G protein-regulated inducer of neurite outgrowth 2 (GPRIN2), Homo sapiens

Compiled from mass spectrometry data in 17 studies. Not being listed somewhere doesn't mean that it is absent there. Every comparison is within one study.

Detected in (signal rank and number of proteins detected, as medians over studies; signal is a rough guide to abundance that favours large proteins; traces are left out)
* A549 cells; no. 4600 of 7900 (5 studies, 1900 to 6500)
* colon organoids; no. 4800 of 6800 (1 study)

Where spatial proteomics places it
* plasma membrane; A549 cells

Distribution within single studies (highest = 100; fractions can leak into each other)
* HCC38 cells 100, HCC1143 cells 48, HCC1419 cells 39, BT-20 cells 34, down to T47D cells 25

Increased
* Ngn2-induced neurons (18 days) vs hiPSCs, in human hiPSC-derived Ngn2-induced neurons vs human hiPSCs: 7.3-fold (n=2)
* day 21 of neuronal differentiation vs undifferentiated iPSCs, in human KOLF2.1J iPSCs differentiated into neurons in culture: 6.5-fold (n=5)
* day 28 of neuronal differentiation vs undifferentiated iPSCs, in human KOLF2.1J iPSCs differentiated into neurons in culture: 9.7-fold (n=5)
* HSV-1 (MOI 0.1, 5 days) vs mock infection, in human iPSC-derived (KOLF2.1J) neurons differentiated for 21 days: 3.1-fold (n=3)
* HSV-1 (MOI 1, 5 days) vs mock infection, in human iPSC-derived (KOLF2.1J) neurons differentiated for 21 days: 5.2-fold (n=3)
* day 11 of differentiation vs day 0 iPSCs, in human Ff-I01 iPSCs differentiated into hepatocyte-like cells in 2D culture: 2.7-fold (n=3)
* day 13 of differentiation vs day 0 iPSCs, in human Ff-I01 iPSCs differentiated into hepatocyte-like cells in 2D culture: 4.7-fold (n=3)
* day 17 of differentiation vs day 0 iPSCs, in human Ff-I01 iPSCs differentiated into hepatocyte-like cells in 2D culture: 6.1-fold (n=2)
* day 21 of differentiation vs day 0 iPSCs, in human Ff-I01 iPSCs differentiated into hepatocyte-like cells in 2D culture: 3.1-fold (n=3)
* hypoxia vs normoxia, both at pH 7.4, in human SW1222 colorectal cancer cells: 1.7-fold (n=3)

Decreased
* H1N1 (MOI 5, 5 days) vs mock infection, in human iPSC-derived (KOLF2.1J) neurons differentiated for 21 days: 2.9-fold (n=3)
* 1 nM R1881 for 28 h vs DMSO, in human VCaP prostate cancer cells after 2 days in hormone-deprived medium: 1.6-fold (n=3)

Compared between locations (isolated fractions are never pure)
* late vs early endosomes, infected without amphotericin B, in Homo sapiens A549 cells: 1.6-fold lower (n=3)

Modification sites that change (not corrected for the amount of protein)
* S266 phosphorylation (O60269): 8 days vs 0 min of differentiation, in human pluripotent stem cells differentiating into cerebral organoids: 2.1-fold higher (n=4)
* S429 phosphorylation (O60269): HBSS starvation (1 h) vs fed DMEM, in human A549 cells: 1.6-fold lower (n=6)